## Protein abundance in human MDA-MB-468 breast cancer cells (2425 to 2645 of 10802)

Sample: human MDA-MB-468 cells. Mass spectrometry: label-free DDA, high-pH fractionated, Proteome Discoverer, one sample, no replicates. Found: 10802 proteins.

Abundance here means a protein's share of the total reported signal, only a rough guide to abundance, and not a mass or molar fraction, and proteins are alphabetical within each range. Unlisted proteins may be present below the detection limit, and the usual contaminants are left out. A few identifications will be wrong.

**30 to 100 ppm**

| gene | protein |
| --- | --- |
| AAMP | Angio-associated migratory cell protein |
| ACAP2 | Arf-GAP with coiled-coil, ANK repeat and PH domain-containing protein 2 |
| ACSL4 | Long-chain-fatty-acid--CoA ligase 4 |
| ADD1 | Alpha-adducin |
| ADISSP | Adipose-secreted signaling protein |
| AFG2A | ATPase family gene 2 protein homolog A |
| AMFR | E3 ubiquitin-protein ligase AMFR |
| ANKMY2 | Ankyrin repeat and MYND domain-containing protein 2 |
| ANKRD17 | Ankyrin repeat domain-containing protein 17 |
| ARF6 | ADP-ribosylation factor 6 |
| ARFGEF3 | Brefeldin A-inhibited guanine nucleotide-exchange protein 3 |
| ARPC5 | Actin-related protein 2/3 complex subunit 5 |
| ARPC5L | Actin-related protein 2/3 complex subunit 5-like protein |
| ASH2L | Set1/Ash2 histone methyltransferase complex subunit ASH2 |
| ATAD1 | Outer mitochondrial transmembrane helix translocase |
| ATP5ME | ATP synthase F(0) complex subunit e, mitochondrial |
| ATP6V1F | V-type proton ATPase subunit F |
| ATP6V1H | V-type proton ATPase subunit H |
| ATR | Serine/threonine-protein kinase ATR |
| BAX | Apoptosis regulator BAX |
| BAZ1A | Bromodomain adjacent to zinc finger domain protein 1A |
| BICD2 | Protein bicaudal D homolog 2 |
| BPHL | Serine hydrolase BPHL |
| BPNT2 | Golgi-resident adenosine 3',5'-bisphosphate 3'-phosphatase |
| C11orf54 | Ester hydrolase C11orf54 |
| CAMSAP3 | Calmodulin-regulated spectrin-associated protein 3 |
| CARM1 | Histone-arginine methyltransferase CARM1 |
| CASP10 | Caspase-10 |
| CCDC12 | Coiled-coil domain-containing protein 12 |
| CCDC86 | Coiled-coil domain-containing protein 86 |
| CCDC91 | Coiled-coil domain-containing protein 91 |
| CD109 | CD109 antigen |
| CHD1 | Chromodomain-helicase-DNA-binding protein 1 |
| CHP1 | Calcineurin B homologous protein 1 |
| CIAO1 | Probable cytosolic iron-sulfur protein assembly protein CIAO1 |
| CISD2 | CDGSH iron-sulfur domain-containing protein 2 |
| CNOT2 | CCR4-NOT transcription complex subunit 2 |
| CNOT3 | CCR4-NOT transcription complex subunit 3 |
| COA7 | Cytochrome c oxidase assembly factor 7 |
| COPS7A | COP9 signalosome complex subunit 7a |
| COPS7B | COP9 signalosome complex subunit 7b |
| COQ7 | NADPH-dependent 3-demethoxyubiquinone 3-hydroxylase, mitochondrial |
| CTTNBP2NL | CTTNBP2 N-terminal-like protein |
| CYP51A1 | Lanosterol 14-alpha demethylase |
| CYRIB | CYFIP-related Rac1 interactor B |
| CZIB | CXXC motif containing zinc binding protein |
| DHX29 | ATP-dependent RNA helicase DHX29 |
| DHX34 | Probable ATP-dependent RNA helicase DHX34 |
| DIMT1 | Dimethyladenosine transferase |
| DLG5 | Disks large homolog 5 |
| DMXL1 | DmX-like protein 1 |
| EHBP1L1 | EH domain-binding protein 1-like protein 1 |
| EHMT2 | Histone-lysine N-methyltransferase EHMT2 |
| EMC2 | ER membrane protein complex subunit 2 |
| ENPEP | Glutamyl aminopeptidase |
| EPS8 | Epidermal growth factor receptor kinase substrate 8 |
| ERI3 | ERI1 exoribonuclease 3 |
| FAM83B | Protein FAM83B |
| FASTKD2 | FAST kinase domain-containing protein 2, mitochondrial |
| FIBP | Acidic fibroblast growth factor intracellular-binding protein |
| FNDC3B | Fibronectin type III domain-containing protein 3B |
| FRG1 | Protein FRG1 |
| GAK | Cyclin-G-associated kinase |
| GCSH | Glycine cleavage system H protein, mitochondrial |
| GET4 | Golgi to ER traffic protein 4 homolog |
| GGH | Gamma-glutamyl hydrolase |
| GHITM | Growth hormone-inducible transmembrane protein |
| GLA | Alpha-galactosidase A |
| GLB1 | Beta-galactosidase |
| GLUL | Glutamine synthetase |
| GMIP | GEM-interacting protein |
| GNAO1 | Guanine nucleotide-binding protein G(o) subunit alpha |
| GNPNAT1 | Glucosamine 6-phosphate N-acetyltransferase |
| GTF2B | Transcription initiation factor IIB |
| GTF2F1 | General transcription factor IIF subunit 1 |
| GTPBP1 | GTP-binding protein 1 |
| GUK1 | Guanylate kinase |
| H1-10 | Histone H1.10 |
| HERC2 | E3 ubiquitin-protein ligase HERC2 |
| HEXIM1 | Protein HEXIM1 |
| HMOX1 | Heme oxygenase 1 |
| HSPA4L | Heat shock 70 kDa protein 4L |
| IMP4 | U3 small nucleolar ribonucleoprotein protein IMP4 |
| INSR | Insulin receptor |
| IREB2 | Iron-responsive element-binding protein 2 |
| ITPR2 | Inositol 1,4,5-trisphosphate-gated calcium channel ITPR2 |
| KANK2 | KN motif and ankyrin repeat domain-containing protein 2 |
| KIF15 | Kinesin-like protein KIF15 |
| KLC4 | Kinesin light chain 4 |
| KPNA1 | Importin subunit alpha-5 |
| KRR1 | KRR1 small subunit processome component homolog |
| LAMB1 | Laminin subunit beta-1 |
| LARP7 | La-related protein 7 |
| LSM3 | U6 snRNA-associated Sm-like protein LSm3 |
| LTV1 | Protein LTV1 homolog |
| LYPLAL1 | Lysophospholipase-like protein 1 |
| MARF1 | Meiosis regulator and mRNA stability factor 1 |
| MB | Myoglobin |
| ME1 | NADP-dependent malic enzyme |
| METTL13 | eEF1A lysine and N-terminal methyltransferase |
| MGMT | Methylated-DNA--protein-cysteine methyltransferase |
| MIOS | GATOR2 complex protein MIOS |
| MMAB | Corrinoid adenosyltransferase MMAB |
| MME | Neprilysin |
| MOCOS | Molybdenum cofactor sulfurase |
| MORC3 | MORC family CW-type zinc finger protein 3 |
| MRPL22 | Large ribosomal subunit protein uL22m |
| MRPL44 | Large ribosomal subunit protein mL44 |
| MRPL46 | Large ribosomal subunit protein mL46 |
| MRPS31 | Small ribosomal subunit protein mS31 |
| MYO1E | Unconventional myosin-Ie |
| NAA35 | N-alpha-acetyltransferase 35, NatC auxiliary subunit |
| NBN | Nibrin |
| NCOA7 | Nuclear receptor coactivator 7 |
| NDUFAF2 | NADH dehydrogenase [ubiquinone] 1 alpha subcomplex assembly factor 2 |
| NDUFS5 | NADH dehydrogenase [ubiquinone] iron-sulfur protein 5 |
| NDUFV2 | NADH dehydrogenase [ubiquinone] flavoprotein 2, mitochondrial |
| NF1 | Neurofibromin |
| NFKB2 | Nuclear factor NF-kappa-B p100 subunit |
| NOC3L | Nucleolar complex protein 3 homolog |
| NOL11 | Nucleolar protein 11 |
| NOP53 | Ribosome biogenesis protein NOP53 |
| NT5C | 5'(3')-deoxyribonucleotidase, cytosolic type |
| NUP54 | Nucleoporin p54 |
| OSBPL3 | Oxysterol-binding protein-related protein 3 |
| PARP14 | Protein mono-ADP-ribosyltransferase PARP14 |
| PAXX | Protein PAXX |
| PCID2 | PCI domain-containing protein 2 |
| PELO | Protein pelota homolog |
| PHKB | Phosphorylase b kinase regulatory subunit beta |
| PIN4 | Peptidyl-prolyl cis-trans isomerase NIMA-interacting 4 |
| PKP4 | Plakophilin-4 |
| PLOD2 | Procollagen-lysine,2-oxoglutarate 5-dioxygenase 2 |
| PLPBP | Pyridoxal phosphate homeostasis protein |
| PM20D2 | Xaa-Arg dipeptidase |
| POLR1B | DNA-directed RNA polymerase I subunit RPA2 |
| PPIF | Peptidyl-prolyl cis-trans isomerase F, mitochondrial |
| PPM1B | Protein phosphatase 1B |
| PPP3R1 | Calcineurin subunit B type 1 |
| PPP4C | Serine/threonine-protein phosphatase 4 catalytic subunit |
| PPWD1 | Peptidylprolyl isomerase domain and WD repeat-containing protein 1 |
| PRIM2 | DNA primase large subunit |
| PRKAG1 | 5'-AMP-activated protein kinase subunit gamma-1 |
| PRORP | Mitochondrial ribonuclease P catalytic subunit |
| PSMB9 | Proteasome subunit beta type-9 |
| PTGES2 | Prostaglandin E synthase 2 |
| PWP2 | Periodic tryptophan protein 2 homolog |
| QSER1 | Glutamine and serine-rich protein 1 |
| QTRT1 | Queuine tRNA-ribosyltransferase catalytic subunit 1 |
| RAP1A | Ras-related protein Rap-1A |
| REPIN1 | DNA-binding protein REPIN1 |
| RIOK1 | Serine/threonine-protein kinase RIO1 |
| RNF113A | E3 ubiquitin-protein ligase RNF113A |
| RPS6KA3 | Ribosomal protein S6 kinase alpha-3 |
| RREB1 | Ras-responsive element-binding protein 1 |
| RRP15 | RRP15-like protein |
| S100A4 | Protein S100-A4 |
| SAP18 | Histone deacetylase complex subunit SAP18 |
| SAP30BP | SAP30-binding protein |
| SCAMP1 | Secretory carrier-associated membrane protein 1 |
| SCRN1 | Secernin-1 |
| SCRN2 | Secernin-2 |
| SEC24B | Protein transport protein Sec24B |
| SEC61A1 | Protein transport protein Sec61 subunit alpha isoform 1 |
| SEC61B | Protein transport protein Sec61 subunit beta |
| SEL1L | Protein sel-1 homolog 1 |
| SELENOH | Selenoprotein H |
| SEPTIN8 | Septin-8 |
| SH3BP4 | SH3 domain-binding protein 4 |
| SH3GLB2 | Endophilin-B2 |
| SHPRH | E3 ubiquitin-protein ligase SHPRH |
| SLC25A10 | Mitochondrial dicarboxylate carrier |
| SLC25A12 | Electrogenic aspartate/glutamate antiporter SLC25A12, mitochondrial |
| SLC27A4 | Long-chain fatty acid transport protein 4 |
| SMARCB1 | SWI/SNF-related matrix-associated actin-dependent regulator of chromatin subfamily B member 1 |
| SMG1 | Serine/threonine-protein kinase SMG1 |
| SMPD4 | Sphingomyelin phosphodiesterase 4 |
| SNAP23 | Synaptosomal-associated protein 23 |
| SNAP29 | Synaptosomal-associated protein 29 |
| SPOUT1 | 28S rRNA (uridine-N(3))-methyltransferase |
| SRGAP2 | SLIT-ROBO Rho GTPase-activating protein 2 |
| STAMBP | STAM-binding protein |
| STUB1 | E3 ubiquitin-protein ligase CHIP |
| STXBP1 | Syntaxin-binding protein 1 |
| SUPV3L1 | ATP-dependent RNA helicase SUPV3L1, mitochondrial |
| TACC2 | Transforming acidic coiled-coil-containing protein 2 |
| TAOK1 | Serine/threonine-protein kinase TAO1 |
| TAP1 | Antigen peptide transporter 1 |
| TDRKH | Tudor and KH domain-containing protein |
| TLN2 | Talin-2 |
| TMED4 | Transmembrane emp24 domain-containing protein 4 |
| TMX2 | Thioredoxin-related transmembrane protein 2 |
| TOMM22 | Mitochondrial import receptor subunit TOM22 homolog |
| TRIO | Triple functional domain protein |
| TRMT1 | tRNA (guanine(26)-N(2))-dimethyltransferase |
| TSG101 | Tumor susceptibility gene 101 protein |
| TSTD1 | Thiosulfate:glutathione sulfurtransferase |
| TTC4 | Tetratricopeptide repeat protein 4 |
| TUT7 | Terminal uridylyltransferase 7 |
| TXNDC9 | Thioredoxin domain-containing protein 9 |
| UBE2Z | Ubiquitin-conjugating enzyme E2 Z |
| UBLCP1 | Ubiquitin-like domain-containing CTD phosphatase 1 |
| UBQLN1 | Ubiquilin-1 |
| UBR2 | E3 ubiquitin-protein ligase UBR2 |
| UQCRQ | Cytochrome b-c1 complex subunit 8 |
| USP16 | Ubiquitin carboxyl-terminal hydrolase 16 |
| USP34 | Ubiquitin carboxyl-terminal hydrolase 34 |
| USP47 | Ubiquitin carboxyl-terminal hydrolase 47 |
| VCPIP1 | Deubiquitinating protein VCPIP1 |
| VIRMA | Protein virilizer homolog |
| VPS11 | Vacuolar protein sorting-associated protein 11 homolog |
| VRK1 | Serine/threonine-protein kinase VRK1 |
| WASHC5 | WASH complex subunit 5 |
| WDR18 | WD repeat-containing protein 18 |
| WDR82 | WD repeat-containing protein 82 |
| WWP1 | NEDD4-like E3 ubiquitin-protein ligase WWP1 |
| YME1L1 | ATP-dependent zinc metalloprotease YME1L1 |
| YTHDC1 | YTH domain-containing protein 1 |
| ZBTB40 | Zinc finger and BTB domain-containing protein 40 |
| ZC3H18 | Zinc finger CCCH domain-containing protein 18 |
| ZNF598 | E3 ubiquitin-protein ligase ZNF598 |